== Proteus mirabilis glmU Bifunctional protein GlmU ==

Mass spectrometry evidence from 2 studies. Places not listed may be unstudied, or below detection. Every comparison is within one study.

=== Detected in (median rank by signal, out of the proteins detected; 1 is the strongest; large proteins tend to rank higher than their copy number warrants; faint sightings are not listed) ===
- cultured cells [rank 240 of 1700 (1 study)]
- biofilm (Proteus mirabilis with Escherichia coli with Enterococcus faecalis) [rank 820 of 5700 (1 study)]
- biofilm (Proteus mirabilis with Escherichia coli) [rank 810 of 5300 (1 study)]
- biofilm (Proteus mirabilis with Enterococcus faecalis) [rank 820 of 5000 (1 study)]